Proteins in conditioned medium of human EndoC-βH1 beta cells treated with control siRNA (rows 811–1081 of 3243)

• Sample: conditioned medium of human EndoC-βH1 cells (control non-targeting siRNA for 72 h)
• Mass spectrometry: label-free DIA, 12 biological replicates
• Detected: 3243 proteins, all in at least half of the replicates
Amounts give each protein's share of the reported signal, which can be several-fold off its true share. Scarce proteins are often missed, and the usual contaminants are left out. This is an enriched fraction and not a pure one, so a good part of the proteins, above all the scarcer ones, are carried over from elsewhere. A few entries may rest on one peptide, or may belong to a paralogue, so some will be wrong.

Cytosolic purine 5'-nucleotidase (NT5C2) [P49902]: 0.021%, known location: cytoplasm and cytosol; Protein archease (ZBTB8OS) [Q8IWT0]: 0.021%; DnaJ homolog subfamily B member 9 (DNAJB9) [Q9UBS3]: 0.021%, known location: endoplasmic reticulum; Membrane-associated progesterone receptor component 1 (PGRMC1) [O00264]: 0.021%, known location: microsome membrane and smooth endoplasmic reticulum membrane; Matrilin-2 (MATN2) [O00339]: 0.021%, known location: secreted; Thiosulfate:glutathione sulfurtransferase (TSTD1) [Q8NFU3]: 0.021%, known location: cytoplasm and perinuclear region; Splicing factor 3A subunit 1 (SF3A1) [Q15459]: 0.021%, known location: nucleus; 26S proteasome non-ATPase regulatory subunit 4 (PSMD4) [P55036]: 0.021%; Protein transport protein Sec31A (SEC31A) [O94979]: 0.021%, known location: cytoplasm and cytoplasmic vesicle; SWI/SNF complex subunit SMARCC2 (SMARCC2) [Q8TAQ2]: 0.021%, known location: nucleus; Glutaredoxin-3 (GLRX3) [O76003]: 0.021%, known location: cytoplasm and cytosol; Purine nucleoside phosphorylase (PNP) [P00491]: 0.021%, known location: cytoplasm; Cytochrome c oxidase copper chaperone (COX17) [Q14061]: 0.021%, known location: mitochondrion and cytoplasm; Alpha-synuclein (SNCA) [P37840]: 0.02%, known location: cytoplasm and membrane; Pre-mRNA-processing factor 40 homolog A (PRPF40A) [O75400]: 0.02%, known location: nucleus; Hepatoma-derived growth factor-related protein 3 (HDGFL3) [Q9Y3E1]: 0.02%, known location: nucleus; PEST proteolytic signal-containing nuclear protein (PCNP) [Q8WW12]: 0.02%, known location: nucleus; E3 ubiquitin-protein ligase ZFP91 (ZFP91) [Q96JP5]: 0.02%, known location: nucleus; Pyroglutamyl-peptidase 1 (PGPEP1) [Q9NXJ5]: 0.02%, found in 11 of 12, known location: cytoplasm; Haloacid dehalogenase-like hydrolase domain-containing protein 2 (HDHD2) [Q9H0R4]: 0.02%.
DNA topoisomerase 1 (TOP1) [P11387]: 0.02%, known location: nucleus and nucleolus; Microtubule-associated protein 4 (MAP4) [P27816]: 0.02%, known location: cytoplasm and cytoskeleton; DNA fragmentation factor subunit alpha (DFFA) [O00273]: 0.02%, known location: cytoplasm; AP-2 complex subunit mu (AP2M1) [Q96CW1]: 0.02%, known location: cell membrane and membrane; Putative phospholipase B-like 2 (PLBD2) [Q8NHP8]: 0.02%, known location: lysosome; Protein LYRIC (MTDH) [Q86UE4]: 0.02%, known location: endoplasmic reticulum and nucleus; Echinoderm microtubule-associated protein-like 2 (EML2) [O95834]: 0.02%, known location: cytoplasm and cytoskeleton; F-actin-capping protein subunit alpha-1 (CAPZA1) [P52907]: 0.02%, known location: cytoplasm and cytoskeleton; Exosome complex component RRP4 (EXOSC2) [Q13868]: 0.02%, known location: cytoplasm and nucleus; Prefoldin subunit 6 (PFDN6) [O15212]: 0.02%; Neural cell adhesion molecule 1 (NCAM1) [P13591]: 0.02%, known location: cell membrane and secreted; Nuclear ubiquitous casein and cyclin-dependent kinase substrate 1 (NUCKS1) [Q9H1E3]: 0.019%, known location: nucleus and chromosome; Glutathione S-transferase omega-1 (GSTO1) [P78417]: 0.019%, known location: cytoplasm and cytosol; Reticulon-1 (RTN1) [Q16799]: 0.019%, known location: endoplasmic reticulum and Golgi; Prefoldin subunit 5 (PFDN5) [Q99471]: 0.019%, known location: nucleus and cytoplasm; Vacuolar protein sorting-associated protein 35 (VPS35) [Q96QK1]: 0.019%, known location: cytoplasm and membrane; SWI/SNF-related matrix-associated actin-dependent regulator of chromatin subfamily E member 1 (SMARCE1) [Q969G3]: 0.019%, known location: nucleus; LIM domain and actin-binding protein 1 (LIMA1) [Q9UHB6]: 0.019%, known location: cytoplasm and cell junction; Protein transport protein Sec24C (SEC24C) [P53992]: 0.019%, known location: cytoplasmic vesicle and copii-coated vesicle membrane; Nuclear transcription factor Y subunit gamma (NFYC) [Q13952]: 0.019%, known location: nucleus.
Small glutamine-rich tetratricopeptide repeat-containing protein alpha (SGTA) [O43765]: 0.019%, known location: cytoplasm and nucleus; Calpain-1 catalytic subunit (CAPN1) [P07384]: 0.019%, known location: cytoplasm and cell membrane; ELAV-like protein 2 (ELAVL2) [Q12926]: 0.019%; Roundabout homolog 2 (ROBO2) [Q9HCK4]: 0.019%, known location: membrane; Septin-8 (SEPTIN8) [Q92599]: 0.019%, known location: cytoplasm and cytoskeleton; Cyclin-dependent kinase inhibitor 2A (CDKN2A) [P42771]: 0.019%, known location: cytoplasm and nucleus; Eukaryotic translation initiation factor 1A, Y-chromosomal (EIF1AY/EIF1AX) [O14602]: 0.019%, known location: cytoplasm; Heat shock 70 kDa protein 13 (HSPA13) [P48723]: 0.019%, known location: microsome and endoplasmic reticulum; Poliovirus receptor (PVR) [P15151]: 0.019%, known location: cell membrane and secreted; N-acetylglucosamine-6-sulfatase (GNS) [P15586]: 0.019%, known location: lysosome; Guanine nucleotide exchange factor MSS4 (RABIF) [P47224]: 0.019%; Glycerol-3-phosphate dehydrogenase 1-like protein (GPD1L) [Q8N335]: 0.019%, known location: cytoplasm; Lipolysis-stimulated lipoprotein receptor (LSR) [Q86X29]: 0.019%, known location: cell membrane and cell junction; Vesicle-trafficking protein SEC22b (SEC22B) [O75396]: 0.019%, known location: endoplasmic reticulum and Golgi; BTB/POZ domain-containing protein 17 (BTBD17) [A6NE02]: 0.019%, known location: secreted; V-type proton ATPase subunit F (ATP6V1F) [Q16864]: 0.019%, known location: cytoplasmic vesicle and secretory vesicle; Glutamine amidotransferase-like class 1 domain-containing protein 1 (GATD1) [Q8NB37]: 0.019%, known location: secreted and early endosome; Selenide, water dikinase 1 (SEPHS1) [P49903]: 0.019%, known location: cell membrane and nucleus; A disintegrin and metalloproteinase with thrombospondin motifs 2 (ADAMTS2) [O95450]: 0.019%, known location: secreted and extracellular space; BolA-like protein 2 (BOLA2) [Q9H3K6]: 0.019%, known location: cytoplasm and nucleus.
Profilin-3 (PFN3) [P60673]: 0.019%, known location: cytoplasm and cytoskeleton; Olfactory receptor 56B2 (OR56B2) [Q8NGI1]: 0.019%, known location: cell membrane; Desmoplakin (DSP) [P15924]: 0.019%, known location: cell junction and desmosome; Neuroblastoma suppressor of tumorigenicity 1 (NBL1) [P41271]: 0.019%, known location: secreted; Serine protease 23 (PRSS23) [O95084]: 0.018%, known location: secreted; MRG/MORF4L-binding protein (MRGBP) [Q9NV56]: 0.018%, known location: nucleus; Serine-threonine kinase receptor-associated protein (STRAP) [Q9Y3F4]: 0.018%, known location: cytoplasm and nucleus; c-Myc-binding protein (MYCBP) [Q99417]: 0.018%, known location: cytoplasm and nucleus; Son of sevenless homolog 1 (SOS1) [Q07889]: 0.018%; UBX domain-containing protein 7 (UBXN7) [O94888]: 0.018%, known location: nucleus; Isoaspartyl peptidase/L-asparaginase (ASRGL1) [Q7L266]: 0.018%, known location: cytoplasm; Nucleosome assembly protein 1-like 1 (NAP1L1) [P55209]: 0.018%, known location: nucleus and melanosome; Methionine adenosyltransferase 2 subunit beta (MAT2B) [Q9NZL9]: 0.018%; Phosphomannomutase 2 (PMM2) [O15305]: 0.018%, known location: cytoplasm; Peptidyl-prolyl cis-trans isomerase-like 1 (PPIL1) [Q9Y3C6]: 0.018%, known location: nucleus; Alpha-centractin (ACTR1A) [P61163]: 0.018%, known location: cytoplasm and cytoskeleton; ATP synthase F(1) complex subunit epsilon, mitochondrial (ATP5F1E/ATP5F1EP2) [P56381]: 0.018%, known location: mitochondrion; Asparagine--tRNA ligase, cytoplasmic (NARS1) [O43776]: 0.018%, known location: cytoplasm; Protein lin-7 homolog C (LIN7C) [Q9NUP9]: 0.018%, known location: cell membrane and basolateral cell membrane; COP9 signalosome complex subunit 6 (COPS6) [Q7L5N1]: 0.018%, known location: nucleus and cytoplasm.
Syntenin-1 (SDCBP) [O00560]: 0.018%, known location: cell junction and focal adhesion; Zinc finger protein 140 (ZNF140) [P52738]: 0.018%, known location: nucleus; Voltage-dependent calcium channel gamma-6 subunit (CACNG6) [Q9BXT2]: 0.018%, known location: cell membrane; Annexin A7 (ANXA7) [P20073]: 0.018%; Cleavage and polyadenylation specificity factor subunit 7 (CPSF7) [Q8N684]: 0.018%, known location: nucleus and cytoplasm; BAR/IMD domain-containing adapter protein 2-like 1 (BAIAP2L1) [Q9UHR4]: 0.018%, known location: cytoplasm and cytoskeleton; Ubiquitin-like protein 4A (UBL4A) [P11441]: 0.018%, known location: cytoplasm and cytosol; Triokinase/FMN cyclase (TKFC) [Q3LXA3]: 0.018%; N-acetylglucosamine-1-phosphotransferase subunit gamma (GNPTG) [Q9UJJ9]: 0.018%, known location: secreted and Golgi; Large ribosomal subunit protein uL29 (RPL35) [P42766]: 0.018%, known location: cytoplasm; Putative uncharacterized protein encoded by LINC00526 (LINC00526) [Q96FQ7]: 0.018%; NADH dehydrogenase [ubiquinone] 1 alpha subcomplex subunit 2 (NDUFA2) [O43678]: 0.018%, known location: mitochondrion; 26S proteasome non-ATPase regulatory subunit 9 (PSMD9) [O00233]: 0.018%; Eukaryotic translation initiation factor 4E (EIF4E) [P06730]: 0.018%, known location: cytoplasm and p-body; G protein-regulated inducer of neurite outgrowth 1 (GPRIN1) [Q7Z2K8]: 0.018%, known location: cell membrane and cell projection; Importin-9 (IPO9) [Q96P70]: 0.018%, known location: cytoplasm and nucleus; Neuronal pentraxin receptor (NPTXR) [O95502]: 0.018%, known location: membrane; Early endosome antigen 1 (EEA1) [Q15075]: 0.017%, known location: cytoplasm and early endosome membrane; Cytochrome c oxidase subunit 5B, mitochondrial (COX5B) [P10606]: 0.017%, known location: mitochondrion; Dihydrolipoyl dehydrogenase, mitochondrial (DLD) [P09622]: 0.017%, known location: mitochondrion and nucleus.
Heat shock factor-binding protein 1 (HSBP1) [O75506]: 0.017%, known location: nucleus; Peptidyl-prolyl cis-trans isomerase FKBP9 (FKBP9) [O95302]: 0.017%, known location: endoplasmic reticulum; Transmembrane protein 132A (TMEM132A) [Q24JP5]: 0.017%, known location: Golgi and endoplasmic reticulum; Transcription intermediary factor 1-beta (TRIM28) [Q13263]: 0.017%, known location: nucleus; DNA-directed RNA polymerase II subunit RPB9 (POLR2I) [P36954]: 0.017%, known location: nucleus and nucleolus; Heat shock 70 kDa protein 4L (HSPA4L) [O95757]: 0.017%, known location: cytoplasm and nucleus; Protein kinase C and casein kinase substrate in neurons protein 2 (PACSIN2) [Q9UNF0]: 0.017%, known location: cytoplasm and cytoskeleton; Polyadenylate-binding protein-interacting protein 1 (PAIP1) [Q9H074]: 0.017%, known location: cytoplasm; Epidermal growth factor receptor substrate 15-like 1 (EPS15L1) [Q9UBC2]: 0.017%, known location: cell membrane and nucleus; Rootletin (CROCC) [Q5TZA2]: 0.017%, known location: cytoplasm and cytoskeleton; Cytochrome b5 (CYB5A) [P00167]: 0.017%, known location: endoplasmic reticulum and microsome membrane; Cullin-3 (CUL3) [Q13618]: 0.017%, known location: nucleus and Golgi; Probable ATP-dependent RNA helicase DDX6 (DDX6) [P26196]: 0.017%, known location: cytoplasm and p-body; Phosphatidylinositol transfer protein alpha isoform (PITPNA) [Q00169]: 0.017%, known location: cytoplasm and nucleus; Paraspeckle component 1 (PSPC1) [Q8WXF1]: 0.017%, known location: nucleus and nucleolus; Ribulose-phosphate 3-epimerase (RPE) [Q96AT9]: 0.017%; Plastin-1 (PLS1) [Q14651]: 0.017%, known location: cytoplasm and cell projection; Sialidase-1 (NEU1) [Q99519]: 0.017%, known location: lysosome and cell membrane; DNA replication licensing factor MCM2 (MCM2) [P49736]: 0.017%, known location: nucleus and chromosome; PHD finger-like domain-containing protein 5A (PHF5A) [Q7RTV0]: 0.017%, known location: nucleus.
Serine--tRNA ligase, cytoplasmic (SARS1) [P49591]: 0.017%, known location: cytoplasm and nucleus; Coagulation factor X (F10) [P00742]: 0.017%, known location: secreted; Mitochondrial import inner membrane translocase subunit Tim13 (TIMM13) [Q9Y5L4]: 0.017%, known location: mitochondrion; S-methyl-5'-thioadenosine phosphorylase (MTAP) [Q13126]: 0.017%, known location: cytoplasm and nucleus; AH receptor-interacting protein (AIP) [O00170]: 0.017%, known location: cytoplasm; Large ribosomal subunit protein uL24 (RPL26) [P61254]: 0.017%, known location: cytoplasm; Mitotic checkpoint protein BUB3 (BUB3) [O43684]: 0.017%, known location: nucleus and chromosome; AP-2 complex subunit alpha-2 (AP2A2) [O94973]: 0.017%, known location: cell membrane and membrane; DAZ-associated protein 1 (DAZAP1) [Q96EP5]: 0.017%, known location: cytoplasm and nucleus; Proteasome activator complex subunit 2 (PSME2) [Q9UL46]: 0.017%; Cleavage and polyadenylation specificity factor subunit 6 (CPSF6) [Q16630]: 0.016%, known location: nucleus and nucleoplasm; Chromobox protein homolog 5 (CBX5) [P45973]: 0.016%, known location: nucleus and chromosome; Protein phosphatase 1 regulatory subunit 7 (PPP1R7) [Q15435]: 0.016%, known location: nucleus; Transformer-2 protein homolog beta (TRA2B) [P62995]: 0.016%, known location: nucleus; GDP-fucose protein O-fucosyltransferase 1 (POFUT1) [Q9H488]: 0.016%, known location: endoplasmic reticulum; Palmitoyl-protein thioesterase ABHD10, mitochondrial (ABHD10) [Q9NUJ1]: 0.016%, known location: mitochondrion; 14-3-3 protein eta (YWHAH) [Q04917]: 0.016%; Latexin (LXN) [Q9BS40]: 0.016%, known location: cytoplasm; Putative peptidyl-tRNA hydrolase PTRHD1 (PTRHD1) [Q6GMV3]: 0.016%; Large ribosomal subunit protein uL5 (RPL11) [P62913]: 0.016%, known location: nucleus and nucleolus.
Serine/threonine-protein kinase Nek9 (NEK9) [Q8TD19]: 0.016%, known location: cytoplasm and nucleus; Exportin-2 (CSE1L) [P55060]: 0.016%, known location: cytoplasm and nucleus; Poly(rC)-binding protein 2 (PCBP2) [Q15366]: 0.016%, known location: nucleus and cytoplasm; Sterol carrier protein 2 (SCP2) [P22307]: 0.016%, known location: peroxisome and cytoplasm; Eukaryotic translation initiation factor 3 subunit G (EIF3G) [O75821]: 0.016%, known location: cytoplasm and nucleus; Progranulin (GRN) [P28799]: 0.016%, known location: secreted and lysosome; Short coiled-coil protein (SCOC) [Q9UIL1]: 0.016%, known location: Golgi and cytoplasm; Guanine nucleotide-binding protein G(I)/G(S)/G(O) subunit gamma-2 (GNG2) [P59768]: 0.016%, known location: cell membrane; ELAV-like protein 4 (ELAVL4) [P26378]: 0.016%, known location: cytoplasm and perikaryon; Serine/arginine-rich splicing factor 9 (SRSF9) [Q13242]: 0.016%, known location: nucleus; Twinfilin-1 (TWF1) [Q12792]: 0.016%, known location: cytoplasm and cytoskeleton; Glia maturation factor beta (GMFB) [P60983]: 0.016%; Cell cycle and apoptosis regulator protein 2 (CCAR2) [Q8N163]: 0.016%, known location: nucleus and cytoplasm; Heterogeneous nuclear ribonucleoprotein U-like protein 1 (HNRNPUL1) [Q9BUJ2]: 0.016%, known location: nucleus; Vimentin (VIM) [P08670]: 0.016%, known location: cytoplasm and cytoskeleton; Thioredoxin, mitochondrial (TXN2) [Q99757]: 0.016%, known location: mitochondrion; U6 snRNA-associated Sm-like protein LSm6 (LSM6) [P62312]: 0.016%, known location: cytoplasm and nucleus; Peptidyl-prolyl cis-trans isomerase E (PPIE) [Q9UNP9]: 0.016%, known location: nucleus; Putative RNA-binding protein Luc7-like 2 (LUC7L2) [Q9Y383]: 0.016%, known location: nucleus and nucleoplasm; Protein phosphatase 1 regulatory subunit 12A (PPP1R12A) [O14974]: 0.016%, known location: cytoplasm and cytoskeleton.
SH3 domain-binding glutamic acid-rich-like protein 2 (SH3BGRL2) [Q9UJC5]: 0.016%, known location: nucleus; FACT complex subunit SPT16 (SUPT16H) [Q9Y5B9]: 0.016%, known location: nucleus and chromosome; Vacuolar protein sorting-associated protein 52 homolog (VPS52) [Q8N1B4]: 0.016%, known location: Golgi and endosome membrane; Alanine--tRNA ligase, cytoplasmic (AARS1) [P49588]: 0.016%, known location: cytoplasm and nucleus; 5'-3' exonuclease PLD3 (PLD3) [Q8IV08]: 0.016%, known location: endoplasmic reticulum and lysosome; DNA-directed RNA polymerase II subunit RPB7 (POLR2G) [P62487]: 0.016%, known location: nucleus; Aspartate--tRNA ligase, cytoplasmic (DARS1) [P14868]: 0.016%, known location: cytoplasm and cytosol; Eukaryotic translation initiation factor 3 subunit J (EIF3J) [O75822]: 0.016%, known location: cytoplasm; Eukaryotic peptide chain release factor subunit 1 (ETF1) [P62495]: 0.016%, known location: cytoplasm; DNA replication licensing factor MCM4 (MCM4) [P33991]: 0.016%, known location: nucleus and chromosome; Cleavage stimulation factor subunit 2 (CSTF2) [P33240]: 0.016%, known location: nucleus; High mobility group protein HMG-I/HMG-Y (HMGA1) [P17096]: 0.016%, known location: nucleus and chromosome; General transcription factor II-I (GTF2I) [P78347]: 0.016%, known location: cytoplasm and nucleus; Ubiquitin-conjugating enzyme E2 G1 (UBE2G1) [P62253]: 0.016%; Splicing factor 3A subunit 3 (SF3A3) [Q12874]: 0.016%, known location: nucleus; Transgelin-3 (TAGLN3) [Q9UI15]: 0.016%; FAS-associated factor 1 (FAF1) [Q9UNN5]: 0.016%, known location: nucleus; Neutral alpha-glucosidase AB (GANAB) [Q14697]: 0.016%, known location: endoplasmic reticulum and Golgi; Small ribosomal subunit protein uS12 (RPS23) [P62266]: 0.016%, known location: cytoplasm and cytosol; U6 snRNA-associated Sm-like protein LSm4 (LSM4) [Q9Y4Z0]: 0.016%, known location: nucleus.
Mas-related G-protein coupled receptor member E (MRGPRE) [Q86SM8]: 0.016%, known location: cell membrane; Molybdopterin synthase sulfur carrier subunit (MOCS2) [O96033]: 0.016%, known location: cytoplasm and cytosol; YTH domain-containing family protein 3 (YTHDF3) [Q7Z739]: 0.016%, known location: cytoplasm and cytosol; GDP-L-fucose synthase (GFUS) [Q13630]: 0.016%; Small ribosomal subunit protein uS8 (RPS15A) [P62244]: 0.016%, known location: cytoplasm and nucleus; ASNSD1 upstream open reading frame protein (ASDURF) [L0R819]: 0.016%, known location: cytoplasm; Stress-70 protein, mitochondrial (HSPA9) [P38646]: 0.015%, known location: mitochondrion and nucleus; Microtubule-associated protein 1S (MAP1S) [Q66K74]: 0.015%, known location: nucleus and cytoplasm; Ras-related protein Rab-5B (RAB5B) [P61020]: 0.015%, known location: cell membrane and early endosome membrane; Membrane cofactor protein (CD46) [P15529]: 0.015%, found in 10 of 12, known location: cytoplasmic vesicle and secretory vesicle; Actin-related protein 2/3 complex subunit 1B (ARPC1B) [O15143]: 0.015%, known location: cytoplasm and cytoskeleton; NIF3-like protein 1 (NIF3L1) [Q9GZT8]: 0.015%, known location: cytoplasm and nucleus; Activator of 90 kDa heat shock protein ATPase homolog 1 (AHSA1) [O95433]: 0.015%, known location: cytoplasm and cytosol; Desmoglein-2 (DSG2) [Q14126]: 0.015%, known location: cell membrane and cell junction; Grancalcin (GCA) [P28676]: 0.015%, known location: cytoplasm and cytoplasmic granule membrane; Cell division control protein 42 homolog (CDC42) [P60953]: 0.015%, known location: cell membrane and cytoplasm; NADH dehydrogenase [ubiquinone] flavoprotein 2, mitochondrial (NDUFV2) [P19404]: 0.015%, known location: mitochondrion; Delta(3,5)-Delta(2,4)-dienoyl-CoA isomerase, mitochondrial (ECH1) [Q13011]: 0.015%, known location: mitochondrion and peroxisome; Serpin H1 (SERPINH1) [P50454]: 0.015%, known location: endoplasmic reticulum; Afadin (AFDN) [P55196]: 0.015%, known location: cell junction and adherens junction.
PDZ domain-containing protein 11 (PDZD11) [Q5EBL8]: 0.015%, known location: secreted and cytoplasm; Acylphosphatase-2 (ACYP2) [P14621]: 0.015%; 26S proteasome non-ATPase regulatory subunit 1 (PSMD1) [Q99460]: 0.015%; RNA binding protein fox-1 homolog 2 (RBFOX2/RBFOX1) [O43251]: 0.015%, known location: nucleus and cytoplasm; Testin (TES) [Q9UGI8]: 0.015%, known location: cytoplasm and cell junction; Glutamate dehydrogenase 1, mitochondrial (GLUD1) [P00367]: 0.015%, known location: mitochondrion and endoplasmic reticulum; Telomerase RNA component interacting RNase (TRIR) [Q9BQ61]: 0.015%; Heparan-sulfate 6-O-sulfotransferase 3 (HS6ST3) [Q8IZP7]: 0.015%, known location: membrane; EGF-like repeat and discoidin I-like domain-containing protein 3 (EDIL3) [O43854]: 0.015%, known location: secreted; Actin-related protein 2/3 complex subunit 1A (ARPC1A) [Q92747]: 0.015%, known location: cytoplasm and cytoskeleton; Nuclear transcription factor Y subunit beta (NFYB) [P25208]: 0.015%, known location: nucleus; High mobility group protein B3 (HMGB3) [O15347]: 0.015%, known location: nucleus and chromosome; Chitinase domain-containing protein 1 (CHID1) [Q9BWS9]: 0.015%, known location: secreted and lysosome; Cofilin-2 (CFL2) [Q9Y281]: 0.015%, known location: nucleus and cytoplasm; Large ribosomal subunit protein uL15 (RPL27A) [P46776]: 0.015%, known location: cytoplasm; Glutamate--cysteine ligase regulatory subunit (GCLM) [P48507]: 0.015%; Lysosomal Pro-X carboxypeptidase (PRCP) [P42785]: 0.015%, known location: lysosome; Ubiquitin-conjugating enzyme E2 H (UBE2H) [P62256]: 0.015%; N-acetylgalactosamine kinase (GALK2) [Q01415]: 0.015%; V-type proton ATPase subunit G 1 (ATP6V1G1) [O75348]: 0.015%, known location: apical cell membrane.
Pleiotropic regulator 1 (PLRG1) [O43660]: 0.015%, known location: nucleus; Thioredoxin-like protein 1 (TXNL1) [O43396]: 0.015%, known location: cytoplasm and nucleus; Ketohexokinase (KHK) [P50053]: 0.015%; Protein LZIC (LZIC) [Q8WZA0]: 0.015%; Adenylosuccinate lyase (ADSL) [P30566]: 0.015%; Oxygen-dependent coproporphyrinogen-III oxidase, mitochondrial (CPOX) [P36551]: 0.015%, known location: mitochondrion; Protein BRICK1 (BRK1) [Q8WUW1]: 0.015%, known location: cytoplasm and cytoskeleton; Beta-1,4-galactosyltransferase 4 (B4GALT4) [O60513]: 0.015%, known location: Golgi and secreted; Tumor susceptibility gene 101 protein (TSG101) [Q99816]: 0.015%, known location: cytoplasm and early endosome membrane; Cyclin-dependent kinase 11B (CDK11B/CDK11A) [P21127]: 0.015%, known location: cytoplasm and nucleus; Receptor-type tyrosine-protein phosphatase N2 (PTPRN2) [Q92932]: 0.015%, known location: cytoplasmic vesicle and secretory vesicle membrane; Fractalkine (CX3CL1) [P78423]: 0.015%, known location: cell membrane and secreted; Type 2 lactosamine alpha-2,3-sialyltransferase (ST3GAL6) [Q9Y274]: 0.015%, known location: Golgi; 26S proteasome regulatory subunit 6B (PSMC4) [P43686]: 0.015%, known location: cytoplasm and nucleus; RNA-binding protein 42 (RBM42) [Q9BTD8]: 0.015%, known location: nucleus and cytoplasm; Proteasome inhibitor PI31 subunit (PSMF1) [Q92530]: 0.015%, known location: cytoplasm and endoplasmic reticulum; Junctional adhesion molecule A (F11R) [Q9Y624]: 0.015%, known location: cell junction and tight junction; Vacuolar protein sorting-associated protein 26B (VPS26B) [Q4G0F5]: 0.015%, known location: cytoplasm and membrane; NEDD8-conjugating enzyme Ubc12 (UBE2M) [P61081]: 0.015%; Telomere-associated protein RIF1 (RIF1) [Q5UIP0]: 0.015%, known location: nucleus and chromosome.
Cytoplasmic dynein 1 light intermediate chain 2 (DYNC1LI2) [O43237]: 0.015%, known location: cytoplasm and cytoskeleton; Calcineurin subunit B type 1 (PPP3R1) [P63098]: 0.015%, known location: cytoplasm and cytosol; Talin-1 (TLN1) [Q9Y490]: 0.015%, known location: cell projection and ruffle membrane; Arylsulfatase A (ARSA) [P15289]: 0.015%, known location: endoplasmic reticulum and lysosome; Hsp90 co-chaperone Cdc37 (CDC37) [Q16543]: 0.015%, known location: cytoplasm; TAR DNA-binding protein 43 (TARDBP) [Q13148]: 0.015%, known location: nucleus and cytoplasm; CD166 antigen (ALCAM) [Q13740]: 0.015%, known location: cell membrane and cell projection; Epsilon-sarcoglycan (SGCE) [O43556]: 0.015%, known location: cell membrane and sarcolemma; Serine/threonine-protein phosphatase 2A 55 kDa regulatory subunit B alpha isoform (PPP2R2A) [P63151]: 0.014%; Calmodulin regulator protein PCP4 (PCP4) [P48539]: 0.014%; Eukaryotic translation initiation factor 3 subunit B (EIF3B) [P55884]: 0.014%, known location: cytoplasm and stress granule; Large ribosomal subunit protein eL8 (RPL7A) [P62424]: 0.014%, known location: cytoplasm; 26S proteasome non-ATPase regulatory subunit 8 (PSMD8) [P48556]: 0.014%; Damage-control phosphatase ARMT1 (ARMT1) [Q9H993]: 0.014%; Aflatoxin B1 aldehyde reductase member 2 (AKR7A2) [O43488]: 0.014%, known location: mitochondrion and Golgi; Carboxymethylenebutenolidase homolog (CMBL) [Q96DG6]: 0.014%, known location: cytoplasm and cytosol; Semaphorin-3A (SEMA3A) [Q14563]: 0.014%, known location: secreted; Ribonuclease T2 (RNASET2) [O00584]: 0.014%, known location: secreted and lysosome; dCTP pyrophosphatase 1 (DCTPP1) [Q9H773]: 0.014%, known location: mitochondrion and nucleus; Golgi apparatus protein 1 (GLG1) [Q92896]: 0.014%, known location: Golgi and cytoplasm.
Cytochrome c oxidase assembly protein COX19 (COX19) [Q49B96]: 0.014%, known location: cytoplasm and cytosol; Heme-binding protein 2 (HEBP2) [Q9Y5Z4]: 0.014%, known location: cytoplasm and mitochondrion; Nucleosome assembly protein 1-like 4 (NAP1L4) [Q99733]: 0.014%, known location: nucleus and cytoplasm; Reticulon-3 (RTN3) [O95197]: 0.014%, known location: endoplasmic reticulum and Golgi; Eukaryotic translation initiation factor 5B (EIF5B) [O60841]: 0.014%, known location: cytoplasm; von Willebrand factor A domain-containing protein 1 (VWA1) [Q6PCB0]: 0.014%, known location: secreted and extracellular space; D-aminoacyl-tRNA deacylase 1 (DTD1) [Q8TEA8]: 0.014%, known location: nucleus and cytoplasm; Paralemmin-1 (PALM) [O75781]: 0.014%, known location: cell membrane and cell projection; Scaffold attachment factor B1 (SAFB) [Q15424]: 0.014%, known location: nucleus; COP9 signalosome complex subunit 2 (COPS2) [P61201]: 0.014%, known location: cytoplasm and nucleus; Eukaryotic translation initiation factor 6 (EIF6) [P56537]: 0.014%, known location: cytoplasm and nucleus.